Title: Glycoprotein-N-acetylgalactosamine 3-beta-galactosyltransferase 1 (C1GALT1), Sus scrofa

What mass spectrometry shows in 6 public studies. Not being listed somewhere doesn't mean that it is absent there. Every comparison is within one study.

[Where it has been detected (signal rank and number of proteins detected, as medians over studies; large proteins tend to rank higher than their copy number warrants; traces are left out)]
• anterior pituitary cells; rank 940 of 6400 (1 study)
• stomach fundus; rank 1400 of 2400 (1 study)
• pancreatic ductal organoids; rank 2800 of 8300 (1 study)
• duodenum; rank 2200 of 3500 (1 study)
• jejunum; rank 2200 of 3500 (1 study)
• pituitary gland; rank 3200 of 6400 (1 study)

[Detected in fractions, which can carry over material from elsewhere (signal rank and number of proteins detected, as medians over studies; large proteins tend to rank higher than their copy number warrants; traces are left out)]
• gastric parietal cells, stimulation-associated vesicles; rank 110 of 2400 (1 study)
• gastric parietal cells, tubulovesicles; rank 540 of 2400 (1 study)

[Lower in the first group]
• 360 days vs 60 days of age [backfat of Ningxiang barrow pigs]: 1.3x (n=3)